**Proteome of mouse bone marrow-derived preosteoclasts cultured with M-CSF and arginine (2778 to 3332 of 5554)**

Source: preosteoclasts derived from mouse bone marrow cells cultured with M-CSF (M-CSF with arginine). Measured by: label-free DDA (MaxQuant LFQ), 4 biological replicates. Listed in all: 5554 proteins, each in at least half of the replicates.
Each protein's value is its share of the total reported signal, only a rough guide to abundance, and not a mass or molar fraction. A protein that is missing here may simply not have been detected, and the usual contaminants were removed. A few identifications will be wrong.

2778. Nme3 — 36 ppm
2779. Srpk1 — 36 ppm
2780. Cd2ap — 36 ppm
2781. Ints1 — 36 ppm
2782. Mthfd2 — 36 ppm
2783. Carm1 — 36 ppm
2784. Arl6ip1 — 36 ppm
2785. Rrp9 — 36 ppm
2786. Psmg2 — 36 ppm
2787. Gamt — 36 ppm
2788. Ttc7a — 36 ppm
2789. Mia2 — 36 ppm
2790. Slc27a4 — 36 ppm
2791. Tut7 — 36 ppm
2792. Wls — 36 ppm
2793. Svil — 36 ppm
2794. Dnajc2 — 36 ppm
2795. Mrpl24 — 36 ppm
2796. Rab11fip1 — 36 ppm
2797. Ear1 — 35 ppm
2798. Enoph1 — 35 ppm
2799. Cyp27a1 — 35 ppm
2800. Prg3 — 35 ppm
2801. Siae — 35 ppm
2802. Coro2a — 35 ppm
2803. Drap1 — 35 ppm
2804. Slc12a7 — 35 ppm
2805. Dctn5 — 35 ppm
2806. Pikfyve — 35 ppm
2807. Ppif — 35 ppm
2808. Tcof1 — 35 ppm
2809. Naa10 — 35 ppm
2810. Dap3 — 35 ppm
2811. Pir — 35 ppm
2812. Hps5 — 35 ppm
2813. Nudcd2 — 35 ppm
2814. Hspa2 — 35 ppm
2815. Nrp1 — 35 ppm
2816. Denr — 35 ppm
2817. Slfn1 — 35 ppm
2818. Thoc6 — 35 ppm
2819. Selenof — 35 ppm
2820. Ca13 — 35 ppm
2821. Rngtt — 35 ppm
2822. Gng5 — 35 ppm
2823. Golga4 — 35 ppm
2824. Cdc23 — 35 ppm
2825. Vrk2 — 35 ppm
2826. Wdr36 — 35 ppm
2827. Csprs — 35 ppm
2828. Ubl4a — 35 ppm
2829. Tmx4 — 35 ppm
2830. Mrpl13 — 35 ppm
2831. Gys1 — 35 ppm
2832. Gpaa1 — 35 ppm
2833. Pdia5 — 35 ppm
2834. Apobec1 — 35 ppm
2835. Fcrl2 — 35 ppm
2836. Dnaja3 — 35 ppm
2837. Tamm41 — 34 ppm
2838. Aaas — 34 ppm
2839. Dnajb4 — 34 ppm
2840. Bccip — 34 ppm
2841. Me1 — 34 ppm
2842. Nqo1 — 34 ppm
2843. Tpmt — 34 ppm
2844. Nup88 — 34 ppm
2845. Cggbp1 — 34 ppm
2846. Add3 — 34 ppm
2847. Washc2 — 34 ppm
2848. Slc29a3 — 34 ppm
2849. Fam91a1 — 34 ppm
2850. Eps8 — 34 ppm
2851. Nup37 — 34 ppm
2852. Thoc5 — 34 ppm
2853. Capn7 — 34 ppm
2854. Adprs — 34 ppm
2855. Zfr — 34 ppm
2856. Cog1 — 34 ppm
2857. Ppp1cc — 34 ppm
2858. Mindy1 — 34 ppm
2859. Adgre5 — 34 ppm
2860. Rnf40 — 34 ppm
2861. Smad2 — 34 ppm
2862. Mcpt8 — 34 ppm
2863. Tradd — 34 ppm
2864. Srp14 — 34 ppm
2865. Hsdl2 — 34 ppm
2866. Hycc1 — 34 ppm
2867. Pes1 — 34 ppm
2868. Snap29 — 34 ppm
2869. Znrf2 — 34 ppm
2870. Golga5 — 34 ppm
2871. Nop9 — 34 ppm
2872. Crocc — 33 ppm
2873. Crot — 33 ppm
2874. Vps28 — 33 ppm
2875. Bak1 — 33 ppm
2876. Fbll1 — 33 ppm
2877. Unc13d — 33 ppm
2878. Ube2h — 33 ppm
2879. Galm — 33 ppm
2880. Ncapg — 33 ppm
2881. Mrps30 — 33 ppm
2882. Med16 — 33 ppm
2883. Iigp1 — 33 ppm
2884. Pfkm — 33 ppm
2885. Nae1 — 33 ppm
2886. Dok1 — 33 ppm
2887. Map2k2 — 33 ppm
2888. Cbfb — 33 ppm
2889. Ghitm — 33 ppm
2890. Fmo5 — 33 ppm
2891. Spg11 — 33 ppm
2892. Smpd4 — 33 ppm
2893. Golga2 — 33 ppm
2894. Nt5dc2 — 33 ppm
2895. Gcdh — 33 ppm
2896. Eipr1 — 33 ppm
2897. Tars2 — 33 ppm
2898. Atad2 — 33 ppm
2899. Atp6ap2 — 33 ppm
2900. Slc6a6 — 33 ppm
2901. Traf5 — 33 ppm, found in 3 of 4
2902. Poldip2 — 33 ppm
2903. Larp7 — 33 ppm
2904. Virma — 32 ppm
2905. Zfpl1 — 32 ppm
2906. Xpo4 — 32 ppm
2907. Bsg — 32 ppm
2908. Mfsd10 — 32 ppm
2909. Mrpl3 — 32 ppm
2910. Dhrs7b — 32 ppm
2911. Ints11 — 32 ppm
2912. Armt1 — 32 ppm
2913. Gga2 — 32 ppm
2914. Letmd1 — 32 ppm
2915. Tbc1d23 — 32 ppm
2916. Tmem87a — 32 ppm
2917. Ppp2r5e — 32 ppm
2918. Def6 — 32 ppm
2919. Man1b1 — 32 ppm
2920. Snf8 — 32 ppm
2921. Ptpro — 32 ppm
2922. Mki67 — 32 ppm
2923. Tomm6 — 32 ppm
2924. Cwf19l1 — 32 ppm
2925. Irf2bp2 — 32 ppm
2926. Trim21 — 32 ppm
2927. Rida — 32 ppm
2928. Arl3 — 32 ppm
2929. Aarsd1 — 32 ppm
2930. Atrx — 32 ppm
2931. Unc45a — 32 ppm
2932. Cdc73 — 32 ppm
2933. Psmd10 — 32 ppm
2934. Ccdc12 — 32 ppm
2935. Mrps7 — 32 ppm
2936. Gcc2 — 32 ppm
2937. Mthfr — 32 ppm
2938. Timm9 — 32 ppm
2939. Pcbd2 — 32 ppm
2940. Rcsd1 — 32 ppm
2941. Tor1aip2 — 32 ppm
2942. Timm8a1 — 32 ppm
2943. Fgd2 — 32 ppm
2944. Ccdc124 — 32 ppm
2945. Mob4 — 32 ppm
2946. Nrp2 — 32 ppm
2947. Nubp2 — 32 ppm
2948. Fuca1 — 31 ppm
2949. Ppme1 — 31 ppm
2950. Tubg1/Tubg2 — 31 ppm
2951. Atxn2l — 31 ppm
2952. Parp12 — 31 ppm
2953. Mfsd1 — 31 ppm
2954. Fnta — 31 ppm
2955. Bop1 — 31 ppm
2956. Akap8 — 31 ppm
2957. Ipo11 — 31 ppm
2958. Atg5 — 31 ppm
2959. Smyd5 — 31 ppm
2960. Wdr44 — 31 ppm
2961. Wbp11 — 31 ppm
2962. Sdhd — 31 ppm, found in 3 of 4
2963. Lrrfip2 — 31 ppm
2964. Arhgap22 — 31 ppm
2965. Ints9 — 31 ppm
2966. Prxl2a — 31 ppm
2967. Pofut2 — 31 ppm
2968. Inpp4a — 31 ppm
2969. Dlg1 — 31 ppm
2970. Pold2 — 31 ppm
2971. Myd88 — 31 ppm
2972. Hps3 — 31 ppm
2973. Setd3 — 31 ppm
2974. Syngr1 — 31 ppm
2975. Trappc12 — 31 ppm
2976. Rnaseh2a — 31 ppm
2977. Dhx38 — 31 ppm
2978. Dhcr7 — 31 ppm, found in 3 of 4
2979. Ptrhd1 — 31 ppm
2980. Coq9 — 31 ppm
2981. Gtf3c4 — 31 ppm
2982. Nagpa — 31 ppm
2983. Tmt1a — 31 ppm
2984. Adissp — 31 ppm, found in 3 of 4
2985. Ppip5k2 — 30 ppm
2986. Commd6 — 30 ppm
2987. Neu1 — 30 ppm
2988. Mdp1 — 30 ppm
2989. Rnf123 — 30 ppm
2990. Oxsm — 30 ppm
2991. Seh1l — 30 ppm
2992. Tex10 — 30 ppm
2993. Cnot10 — 30 ppm
2994. Lrch1 — 30 ppm
2995. Ube2g2 — 30 ppm
2996. Slc44a2 — 30 ppm
2997. Mrps9 — 30 ppm
2998. Dhx36 — 30 ppm
2999. Mrpl28 — 30 ppm
3000. Bnip1 — 30 ppm
3001. Ankle2 — 30 ppm
3002. Prpsap1 — 30 ppm
3003. Mad1l1 — 30 ppm
3004. Nup50 — 30 ppm
3005. Numb — 30 ppm
3006. Slc27a1 — 30 ppm
3007. Tmem109 — 30 ppm
3008. Slc43a2 — 30 ppm
3009. Ddx47 — 30 ppm
3010. Fkbp8 — 30 ppm
3011. Mien1 — 30 ppm
3012. Mrpl47 — 30 ppm
3013. Erlec1 — 30 ppm
3014. Ergic3 — 30 ppm
3015. Tsr1 — 30 ppm
3016. Dguok — 30 ppm
3017. Akt2 — 30 ppm
3018. Noc2l — 30 ppm
3019. Srsf11 — 30 ppm
3020. Vbp1 — 30 ppm
3021. Ints7 — 30 ppm
3022. Mrps5 — 30 ppm
3023. Vps8 — 30 ppm
3024. Sf3b4 — 30 ppm
3025. Ahcyl2 — 30 ppm
3026. Cux1 — 30 ppm
3027. Os9 — 30 ppm
3028. Itgax — 29 ppm
3029. Pcyox1l — 29 ppm
3030. Adi1 — 29 ppm
3031. Dpf2 — 29 ppm
3032. Ap1g2 — 29 ppm
3033. Prkacb — 29 ppm
3034. Tor1a — 29 ppm
3035. Ccz1 — 29 ppm
3036. Wdr77 — 29 ppm
3037. Zfyve26 — 29 ppm
3038. Vps33b — 29 ppm
3039. Tmtc3 — 29 ppm
3040. Fundc2 — 29 ppm
3041. Itpr1 — 29 ppm
3042. Tor3a — 29 ppm
3043. Actbl2 — 29 ppm, found in 3 of 4
3044. Rnf13 — 29 ppm
3045. Mertk — 29 ppm
3046. Lzic — 29 ppm
3047. Epb41l1 — 29 ppm
3048. Auh — 29 ppm
3049. Spg7 — 29 ppm
3050. Spryd7 — 29 ppm
3051. Scamp1 — 29 ppm
3052. Trappc2l — 29 ppm
3053. Sumo3 — 29 ppm
3054. Mcmbp — 29 ppm
3055. Patl1 — 29 ppm
3056. Ciao1 — 29 ppm
3057. Cbr4 — 29 ppm
3058. Slc35f6 — 29 ppm
3059. Pitpnc1 — 29 ppm
3060. Cstf2 — 29 ppm
3061. Sbf1 — 29 ppm
3062. Ktn1 — 29 ppm
3063. Slc4a2 — 29 ppm
3064. Slc16a1 — 29 ppm
3065. Trim47 — 29 ppm
3066. Rbms1 — 29 ppm
3067. Mthfsl — 29 ppm
3068. Tbc1d9b — 29 ppm
3069. Fam3c — 29 ppm
3070. Emc3 — 29 ppm
3071. Oasl1 — 28 ppm
3072. Rhot2 — 28 ppm
3073. Cct6b — 28 ppm, found in 3 of 4
3074. Sec11c — 28 ppm
3075. Flad1 — 28 ppm
3076. Ube2q1 — 28 ppm
3077. Col1a1 — 28 ppm
3078. Arl1 — 28 ppm
3079. Stk11ip — 28 ppm
3080. Zc3h15 — 28 ppm
3081. Cyfip2 — 28 ppm
3082. Odr4 — 28 ppm
3083. Cwc22 — 28 ppm
3084. Chtop — 28 ppm, found in 2 of 4
3085. Pin4 — 28 ppm
3086. Maea — 28 ppm
3087. Pcid2 — 28 ppm
3088. Pola1 — 28 ppm
3089. Gna12 — 28 ppm
3090. Rps6kb2 — 28 ppm
3091. Cog4 — 28 ppm
3092. Nfatc2 — 28 ppm
3093. Bcap29 — 28 ppm
3094. Brix1 — 28 ppm
3095. Atp9b — 28 ppm
3096. Maoa — 28 ppm
3097. Pwp2 — 28 ppm
3098. Mapk7 — 28 ppm
3099. Map2k4 — 28 ppm
3100. Lclat1 — 28 ppm
3101. Mrps34 — 28 ppm
3102. Serpinb8 — 28 ppm
3103. Rpl7l1 — 28 ppm
3104. Cops7a — 28 ppm
3105. Agpat3 — 28 ppm
3106. Cops8 — 28 ppm
3107. Glrx5 — 28 ppm
3108. Enpp1 — 28 ppm
3109. Sgk3 — 28 ppm
3110. Zw10 — 28 ppm
3111. Get4 — 28 ppm
3112. Mrpl15 — 28 ppm
3113. Rbbp5 — 28 ppm
3114. Mob2 — 28 ppm
3115. Fam50a — 28 ppm
3116. Pxk — 28 ppm
3117. Micu1 — 28 ppm
3118. Mtnd5 — 28 ppm
3119. Kifbp — 28 ppm
3120. Tbc1d2b — 28 ppm
3121. Nt5c3b — 28 ppm
3122. Lrg1 — 28 ppm
3123. Snw1 — 28 ppm
3124. Mrps25 — 28 ppm
3125. Ptpmt1 — 28 ppm
3126. Emg1 — 28 ppm
3127. Hbs1l — 27 ppm
3128. Cask — 27 ppm
3129. Nedd4l — 27 ppm
3130. Pofut1 — 27 ppm
3131. Gtf2b — 27 ppm
3132. Sec16a — 27 ppm
3133. P4ha1 — 27 ppm
3134. Las1l — 27 ppm
3135. Pgs1 — 27 ppm
3136. Ap1s2 — 27 ppm
3137. Exosc7 — 27 ppm
3138. Cnbp — 27 ppm
3139. Gabarapl2 — 27 ppm
3140. Nudt16 — 27 ppm
3141. Exosc6 — 27 ppm
3142. Irf3 — 27 ppm
3143. Pacc1 — 27 ppm
3144. Hectd4 — 27 ppm
3145. IntS13 — 27 ppm
3146. Nfam1 — 27 ppm
3147. Hdgfl2 — 27 ppm
3148. Csnk1d/Csnk1e — 27 ppm
3149. Pum2 — 27 ppm
3150. Fam136a — 27 ppm
3151. Evi2b — 27 ppm
3152. Cox6a1 — 27 ppm, found in 3 of 4
3153. Chmp6 — 27 ppm
3154. Ric8a — 27 ppm
3155. Septin8 — 27 ppm
3156. Scaf8 — 27 ppm
3157. Gale — 27 ppm
3158. Rmc1 — 27 ppm
3159. Ranbp9 — 27 ppm
3160. Atg4b — 27 ppm
3161. Pgrmc2 — 27 ppm
3162. Chid1 — 27 ppm
3163. Dnajc5 — 27 ppm
3164. Ubr5 — 27 ppm
3165. Pttg1ip — 27 ppm
3166. Prkar2a — 27 ppm
3167. Cdkn2aip — 27 ppm
3168. Rpf2 — 27 ppm
3169. Stard5 — 27 ppm
3170. Znf22 — 27 ppm
3171. Stx2 — 27 ppm
3172. Krtcap2 — 27 ppm
3173. Pfkfb3 — 26 ppm
3174. Trim30a — 26 ppm
3175. Kif1b — 26 ppm
3176. Rin3 — 26 ppm
3177. Lrrc20 — 26 ppm
3178. Rbm27 — 26 ppm
3179. Slc40a1 — 26 ppm
3180. Psmg3 — 26 ppm
3181. Hsd11b1 — 26 ppm
3182. C3ar1 — 26 ppm
3183. Ndufb11 — 26 ppm
3184. Cyp4f16 — 26 ppm
3185. Nup58 — 26 ppm
3186. Ppp3cb — 26 ppm
3187. Fam162a — 26 ppm
3188. Gsta3 — 26 ppm
3189. Nlrc4 — 26 ppm
3190. Adnp — 26 ppm
3191. Pilra — 26 ppm
3192. Slc2a3 — 26 ppm
3193. Fig4 — 26 ppm
3194. Hars2 — 26 ppm
3195. Cln8 — 26 ppm, found in 3 of 4
3196. Antxr2 — 26 ppm
3197. Frmd8 — 26 ppm
3198. Adcy7 — 26 ppm
3199. Eml3 — 26 ppm
3200. Dapk1 — 26 ppm
3201. Faim — 26 ppm
3202. Mrpl45 — 26 ppm
3203. Dennd6a — 26 ppm
3204. Golph3 — 26 ppm
3205. Lsm5 — 26 ppm
3206. Utp18 — 26 ppm
3207. Cttnbp2nl — 26 ppm
3208. Znf207 — 26 ppm
3209. Chm — 26 ppm
3210. Yy1 — 26 ppm
3211. Mrpl16 — 26 ppm
3212. Kiaa2013 — 26 ppm
3213. Eno3 — 26 ppm
3214. Map1lc3b — 26 ppm
3215. Rgs18 — 26 ppm
3216. Supv3l1 — 26 ppm
3217. Mcee — 26 ppm
3218. Mrpl22 — 26 ppm
3219. Igsf6 — 26 ppm
3220. Tmod1 — 26 ppm
3221. Olfm4 — 26 ppm
3222. Limd2 — 26 ppm
3223. Dcakd — 26 ppm
3224. Gigyf2 — 25 ppm
3225. Uevld — 25 ppm
3226. Pigk — 25 ppm
3227. Ccdc90b — 25 ppm
3228. Dpm3 — 25 ppm
3229. Washc3 — 25 ppm
3230. Mtss1 — 25 ppm
3231. Tango2 — 25 ppm, found in 3 of 4
3232. Emc8 — 25 ppm
3233. Exosc8 — 25 ppm
3234. Scamp3 — 25 ppm
3235. Rbm22 — 25 ppm
3236. Abcc3 — 25 ppm
3237. Acsl3 — 25 ppm
3238. Frg1 — 25 ppm
3239. Creld2 — 25 ppm
3240. Card19 — 25 ppm
3241. Anks1a — 25 ppm
3242. Plekha2 — 25 ppm
3243. Pus7 — 25 ppm
3244. Tbc1d10b — 25 ppm
3245. Csnk1g3 — 25 ppm
3246. Cox17 — 25 ppm
3247. Exosc4 — 25 ppm
3248. Ndufb8 — 25 ppm
3249. Fuca2 — 25 ppm
3250. Smarcb1 — 25 ppm
3251. Zbp1 — 25 ppm
3252. Tyk2 — 25 ppm
3253. Slirp — 25 ppm
3254. Ttf2 — 25 ppm
3255. Abcf3 — 25 ppm
3256. Rnf31 — 25 ppm
3257. Trmt1l — 25 ppm
3258. Pwp1 — 25 ppm
3259. Dhcr24 — 25 ppm
3260. Hnmt — 25 ppm
3261. Clec4a — 25 ppm
3262. Polr2j — 25 ppm
3263. Pus1 — 25 ppm
3264. Slc25a25 — 25 ppm, found in 3 of 4
3265. Nbas — 25 ppm
3266. Serpine2 — 25 ppm
3267. Cers5 — 25 ppm
3268. Vipas39 — 25 ppm
3269. Atl2 — 25 ppm
3270. Sorl1 — 25 ppm
3271. Anapc1 — 25 ppm
3272. Dicer1 — 25 ppm
3273. Cpq — 25 ppm
3274. Stambp — 25 ppm
3275. Plxnd1 — 25 ppm
3276. Hace1 — 25 ppm, found in 3 of 4
3277. Epn1 — 25 ppm
3278. Tnpo2 — 25 ppm
3279. Mrpl46 — 25 ppm
3280. Tdrd7 — 24 ppm
3281. Cdv3 — 24 ppm
3282. Plekhf2 — 24 ppm
3283. Pten — 24 ppm
3284. Mrpl9 — 24 ppm
3285. Ppig — 24 ppm
3286. Thoc3 — 24 ppm
3287. Chp1 — 24 ppm
3288. Bnip2 — 24 ppm
3289. Ano10 — 24 ppm
3290. Tmem97 — 24 ppm
3291. Vps4a — 24 ppm
3292. Slc25a51 — 24 ppm
3293. Cog2 — 24 ppm
3294. Casp9 — 24 ppm
3295. Mrpl1 — 24 ppm
3296. Txndc9 — 24 ppm
3297. Dars2 — 24 ppm
3298. Wdr74 — 24 ppm
3299. Src — 24 ppm
3300. Mcub — 24 ppm
3301. Abcb8 — 24 ppm
3302. Prim1 — 24 ppm
3303. Stard3 — 24 ppm
3304. Fam234a — 24 ppm
3305. Sars2 — 24 ppm
3306. Itgb2l — 24 ppm
3307. Exosc2 — 24 ppm
3308. Lcmt1 — 24 ppm
3309. Bloc1s5 — 24 ppm
3310. Hs1bp3 — 24 ppm
3311. Krr1 — 24 ppm
3312. Ndufa11 — 24 ppm
3313. Cd22 — 24 ppm
3314. Utp4 — 24 ppm
3315. Ubfd1 — 24 ppm
3316. Fam114a2 — 24 ppm
3317. Upf2 — 24 ppm
3318. Snca — 24 ppm
3319. Ctdp1 — 24 ppm
3320. Git1 — 24 ppm
3321. Rcor1 — 24 ppm
3322. Clcn5 — 24 ppm
3323. Trip10 — 24 ppm
3324. Gpat4 — 24 ppm, found in 3 of 4
3325. Safb2 — 24 ppm
3326. Nop16 — 24 ppm
3327. Rpe — 24 ppm
3328. Rbm17 — 24 ppm
3329. Trim33 — 24 ppm
3330. Elp3 — 24 ppm
3331. Med23 — 24 ppm
3332. Vma22 — 24 ppm